Formic acid versus water resuspension of the proteinase K-resistant pellet from human RT4 bladder cancer cells

RT4 is a non-invasive papillary human bladder carcinoma cell line. Protease-resistant aggregates were isolated by proteinase K digestion of lysates and sedimentation through a sucrose cushion. Portions of the pellet were resuspended in 100% formic acid, which dissolves amyloid fibrils, or in water, and the two were compared by label-free mass spectrometry.

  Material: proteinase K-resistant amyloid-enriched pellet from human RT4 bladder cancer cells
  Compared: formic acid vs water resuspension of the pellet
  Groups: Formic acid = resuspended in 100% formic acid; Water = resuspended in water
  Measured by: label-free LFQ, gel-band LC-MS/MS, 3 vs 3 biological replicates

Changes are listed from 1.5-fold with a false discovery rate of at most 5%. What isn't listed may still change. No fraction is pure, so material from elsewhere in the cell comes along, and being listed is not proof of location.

Of 1304 proteins compared, 82 were higher and 16 lower in “Formic acid” than in “Water”.

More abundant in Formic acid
gene_name	description	factor	same_direction_in
PGK1	Phosphoglycerate kinase 1	71-fold	3/3
PPIA	Peptidyl-prolyl cis-trans isomerase A	26-fold	3/3
MYL6	Myosin light polypeptide 6	25-fold	3/3
MVP	Major vault protein	17-fold	3/3
TPP1	Tripeptidyl-peptidase 1	16-fold	3/3
CDC42	Cell division control protein 42 homolog	15-fold	3/3
HLA-A	HLA class I histocompatibility antigen, A alpha chain	13-fold	3/3
HSPE1	10 kDa heat shock protein, mitochondrial	12-fold	3/3
LRATD2	Protein LRATD2	11-fold	2/2
RPS24	Small ribosomal subunit protein eS24	10-fold	3/3
PSMA5	Proteasome subunit alpha type-5	9.8-fold	3/3
ENO1	Alpha-enolase	9.8-fold	3/3
MT-CO2	Cytochrome c oxidase subunit 2	9.8-fold	3/3
MCM5	DNA replication licensing factor MCM5	9.6-fold	3/3
ARF6	ADP-ribosylation factor 6	9.6-fold	3/3
ALDOA	Fructose-bisphosphate aldolase A	9.1-fold	3/3
PRPS1	Ribose-phosphate pyrophosphokinase 1	9.1-fold	3/3
YWHAZ	14-3-3 protein zeta/delta	8-fold	3/3
YWHAE	14-3-3 protein epsilon	7.5-fold	3/3
ANKRD22	Ankyrin repeat domain-containing protein 22	7.1-fold	3/3
TRMT61A	tRNA (adenine(58)-N(1))-methyltransferase catalytic subunit TRMT61A	6.8-fold	3/3
PSMA4	Proteasome subunit alpha type-4	6.6-fold	3/3
RPL37A/RPL37AP8	Large ribosomal subunit protein eL43	6.6-fold	3/3
HPGD	15-hydroxyprostaglandin dehydrogenase [NAD(+)]	6.5-fold	3/3
ITGA6	Integrin alpha-6	6.5-fold	3/3
CCAR1	Cell division cycle and apoptosis regulator protein 1	6.4-fold	3/3
RPL22	Large ribosomal subunit protein eL22	6.3-fold	3/3
ACTG1/ACTB/ACTA1/…	Actin, cytoplasmic 2	6-fold	3/3
VDAC1	Non-selective voltage-gated ion channel VDAC1	5.8-fold	3/3
H2BC13/H2BC14/H2BC15/…	Histone H2B type 1-L	5.6-fold	3/3
SCARB2	Lysosome membrane protein 2	5.5-fold	3/3
PMPCA	Mitochondrial-processing peptidase subunit alpha	5.5-fold	3/3
VDAC2	Non-selective voltage-gated ion channel VDAC2	5.3-fold	3/3
RPL36AL/RPL36A	Ribosomal protein eL42-like	5.3-fold	3/3
RPL17	Large ribosomal subunit protein uL22	5-fold	3/3
GLUD2/GLUD1	Glutamate dehydrogenase 2, mitochondrial	4.9-fold	3/3
RPL10/RPL10L	Large ribosomal subunit protein uL16	4.7-fold	3/3
PCBP1	Poly(rC)-binding protein 1	4.7-fold	3/3
SRP9	Signal recognition particle 9 kDa protein	4.6-fold	3/3
PSMA6	Proteasome subunit alpha type-6	4.6-fold	3/3
EIF3F	Eukaryotic translation initiation factor 3 subunit F	4.6-fold	3/3
AMPD2	AMP deaminase 2	4.6-fold	3/3
SRSF3	Serine/arginine-rich splicing factor 3	4.6-fold	3/3
MDH2	Malate dehydrogenase, mitochondrial	4.3-fold	3/3
RPL31	Large ribosomal subunit protein eL31	4.1-fold	3/3
CAPZA1	F-actin-capping protein subunit alpha-1	3.7-fold	3/3
RHOA	Transforming protein RhoA	3.6-fold	3/3
ANXA2/ANXA2P2	Annexin A2	3.6-fold	3/3
ARPC2	Actin-related protein 2/3 complex subunit 2	3.5-fold	3/3
ARPC3	Actin-related protein 2/3 complex subunit 3	3.4-fold	3/3
LGALS3BP	Galectin-3-binding protein	3.4-fold	3/3
RAN	GTP-binding nuclear protein Ran	3.4-fold	3/3
ARPC4	Actin-related protein 2/3 complex subunit 4	3.2-fold	3/3
ALDH16A1	Aldehyde dehydrogenase family 16 member A1	3.2-fold	3/3
RPL18A	Large ribosomal subunit protein eL20	3.2-fold	3/3
RPL23	Large ribosomal subunit protein uL14	3.1-fold	3/3
IDH3B	Isocitrate dehydrogenase [NAD] subunit beta, mitochondrial	3.1-fold	3/3
GAPDH	Glyceraldehyde-3-phosphate dehydrogenase	3-fold	3/3
HADHB	Trifunctional enzyme subunit beta, mitochondrial	3-fold	3/3
SPTLC1	Serine palmitoyltransferase 1	2.9-fold	3/3
RAP1B/RAP1A/RAP1BL	Ras-related protein Rap-1b	2.9-fold	3/3
NAT1	Arylamine N-acetyltransferase 1	2.8-fold	3/3
HNRNPH1/HNRNPH2/HNRNPF	Heterogeneous nuclear ribonucleoprotein H	2.8-fold	3/3
PKM	Pyruvate kinase PKM	2.8-fold	3/3
RPSA/RPSA2	Small ribosomal subunit protein uS2	2.8-fold	3/3
HADHA	Trifunctional enzyme subunit alpha, mitochondrial	2.4-fold	3/3
PHGDH	D-3-phosphoglycerate dehydrogenase	2.3-fold	3/3
RPS2	Small ribosomal subunit protein uS5	2.2-fold	3/3

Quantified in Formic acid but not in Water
gene	protein_name	replicates_detected
ARPC1A	Actin-related protein 2/3 complex subunit 1A	3/3
TARDBP	TAR DNA-binding protein 43	3/3
PSMB4	Proteasome subunit beta type-4	3/3
NCLN	BOS complex subunit NCLN	3/3
RAP2B/RAP2C/RAP2A	Ras-related protein Rap-2b	3/3
POLR2C	DNA-directed RNA polymerase II subunit RPB3	3/3
PSMB5	Proteasome subunit beta type-5	3/3
MAGT1	Dolichyl-diphosphooligosaccharide--protein glycosyltransferase subunit MAGT1	3/3
TUBB3	Tubulin beta-3 chain	3/3
PDIA6	Protein disulfide-isomerase A6	3/3
LAMTOR3	Ragulator complex protein LAMTOR3	3/3
PPP2CA/PPP2CB	Serine/threonine-protein phosphatase 2A catalytic subunit alpha isoform	3/3
PDIA4	Protein disulfide-isomerase A4	3/3
ATIC	Bifunctional purine biosynthesis protein ATIC	3/3

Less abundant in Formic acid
gene_name	protein	factor	same_direction_in
ALG10/ALG10B	Dol-P-Glc:Glc(2)Man(9)GlcNAc(2)-PP-Dol alpha-1,2-glucosyltransferase	5.1-fold	3/3
GOLT1B	Vesicle transport protein GOT1B	4.4-fold	3/3
RTN4	Reticulon-4	4.3-fold	3/3
IARS2	Isoleucine--tRNA ligase, mitochondrial	4.1-fold	3/3
RPLP2	Large ribosomal subunit protein P2	3.3-fold	3/3
ARL6IP1	ADP-ribosylation factor-like protein 6-interacting protein 1	3.3-fold	3/3
TM9SF3	Transmembrane 9 superfamily member 3	3.2-fold	3/3
DAD1	Dolichyl-diphosphooligosaccharide--protein glycosyltransferase subunit DAD1	3.2-fold	3/3
CDS1	Phosphatidate cytidylyltransferase 1	3.1-fold	3/3
TMEM167A	Protein kish-A	3-fold	3/3
VWA8	von Willebrand factor A domain-containing protein 8	2.9-fold	3/3
HACD3	Very-long-chain (3R)-3-hydroxyacyl-CoA dehydratase 3	2.8-fold	3/3
SEC61A1	Protein transport protein Sec61 subunit alpha isoform 1	2.8-fold	3/3
ABCC4	ATP-binding cassette sub-family C member 4	2.7-fold	3/3
DERL1	Derlin-1	2.6-fold	3/3
TMEM97	Sigma intracellular receptor 2	2.4-fold	3/3

The formic acid side recovers much more glycolytic enzyme (PGK1, enolase 1, aldolase A), along with cyclophilin A, 14-3-3 proteins and proteasome subunits. TDP-43, a protein known for aggregation, was detected only after formic acid. Lower values on that side fall mainly on ER membrane proteins such as SEC61A1, DAD1, Derlin-1 and reticulon-4, and all differences reflect solubilisation of the pellet, not amounts in the cells.